# Proteasome subunit beta (MGAL_10B001090), Mytilus galloprovincialis

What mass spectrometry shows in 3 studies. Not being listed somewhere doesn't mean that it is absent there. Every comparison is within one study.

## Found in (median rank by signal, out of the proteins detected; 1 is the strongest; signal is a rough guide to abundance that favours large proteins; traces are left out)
* oocytes; rank 420 of 2700 (1 study)
* gill; rank 570 of 3600 (1 study)
* hemocytes; rank 710 of 1100 (1 study)